== CALHM2 Calcium homeostasis modulator protein 2 in Homo sapiens ==

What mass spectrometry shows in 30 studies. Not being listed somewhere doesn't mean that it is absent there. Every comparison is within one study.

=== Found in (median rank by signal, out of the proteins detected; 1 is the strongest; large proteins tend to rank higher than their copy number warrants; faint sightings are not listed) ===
skin tumor	rank 1900 of 6500 (1 study)
temporal artery	rank 1600 of 4200 (1 study)
dermal fibroblasts	rank 2800 of 7100 (2 studies, 1800 to 3700)
thoracic aorta	rank 2800 of 6800 (1 study)
breast	rank 3100 of 7300 (1 study)
skin fibroblasts	rank 3300 of 7300 (2 studies, 2800 to 3900)
occipital artery	rank 2600 of 4200 (1 study)
NCI-H1975 cells	rank 4300 of 7900 (1 study)
T cells	rank 3500 of 5100 (1 study)
articular chondrocytes	rank 4300 of 7200 (1 study)
iPSC-derived macrophages	rank 5000 of 9100 (1 study)
liver sinusoidal endothelial cells	rank 4500 of 6800 (1 study)
microglia	rank 4700 of 7200 (1 study)
valve interstitial cells	rank 4900 of 7600 (1 study)
COR-L24 cells	rank 5500 of 8500 (1 study)
PSN1 cells	rank 6000 of 8900 (1 study)
MDA-MB-231 cells	rank 6400 of 9400 (1 study)

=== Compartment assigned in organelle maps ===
mitochondrion (UniProt gives cell membrane)	NCI-H1975 cells

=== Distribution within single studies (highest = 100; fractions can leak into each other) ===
MDA-MB-157 cells 100, HCC1143 cells 97, MCF7 cells 67, HCC38 cells 66, down to HCC1419 cells 36
TALL-104 cells 100, COG-LL-355h cells 35, TMD5 cells 34, COG-LL-356h cells 32, down to Jurkat cells 5

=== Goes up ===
osteogenic induction for 14 days vs growth medium (day 0), mock control cells, in human ASC/TERT1 adipose-derived mesenchymal stem cells carrying an empty vector: quantified only in mock day 14 (n=3)
100 nM crenolanib vs DMSO control, in extracellular vesicles secreted by human MOLM-14 acute myeloid leukemia cells: 1.7-fold (n=3)
10 nM crenolanib plus 50 nM HPI-1 vs DMSO control, in extracellular vesicles secreted by human MOLM-14 acute myeloid leukemia cells: 1.5-fold (n=3)
CTCF degradation by IAA (48 h) vs untreated, in human SEM B-cell acute lymphoblastic leukemia cells carrying an auxin-inducible degron on CTCF: 1.5-fold (n=3)
10 µM TCBPA vs DMSO (8 days), in in vitro differentiated human SGBS adipocytes: 1.7-fold (n=4)

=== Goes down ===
triple-negative breast tumor vs matched adjacent non-tumor tissue, in surgically resected breast tissue from patients with triple-negative breast cancer: 2.8-fold (n=9)
conversion into adipocyte-like cells vs non-converted fibroblasts, in normal human dermal fibroblasts cultured in vitro: quantified only in Fibroblasts (n=6)
rosiglitazone vs solvent control, in adipocytes differentiated in culture from stromal vascular fraction cells of human subcutaneous adipose tissue: 3.6-fold (n=7)
replicative senescence vs proliferative, in human IMR90 lung fibroblasts: 1.6-fold (n=4)
iPSC 201B7 vs parental dermal fibroblasts, in human induced pluripotent stem cells 201B7 vs human dermal fibroblasts HDF1388 in culture: quantified only in Fibroblasts (n=3)
long-term estrogen-deprived (LTED) vs parental, both serum-starved and unstimulated, in human MCF7 breast cancer cells: quantified only in parental 0 min (n=3)
JNJ-64619178 plus indisulam (96 h) vs DMSO, in human PSN1 pancreatic cancer cells: 1.6-fold (n=8)

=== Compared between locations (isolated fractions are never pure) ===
membrane/organelle fraction vs cytosol, resting cells, in Homo sapiens CD4+ T cells: 1.8-fold higher (n=3)